**Toutatis, isoform E (tou) in Drosophila melanogaster**

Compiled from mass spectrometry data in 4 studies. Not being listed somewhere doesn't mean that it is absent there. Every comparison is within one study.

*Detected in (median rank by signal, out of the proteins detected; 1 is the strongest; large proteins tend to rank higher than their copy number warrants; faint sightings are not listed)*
• S2R+ cells [no. 860 of 4200 (1 study)]
• prepupa [no. 4700 of 6900 (1 study)]

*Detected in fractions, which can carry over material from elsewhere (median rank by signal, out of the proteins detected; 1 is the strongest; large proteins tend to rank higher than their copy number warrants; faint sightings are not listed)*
• S2 cells, lipid droplets [no. 850 of 4100 (1 study)]
• Kc167 cells, nucleus [no. 840 of 3600 (1 study)]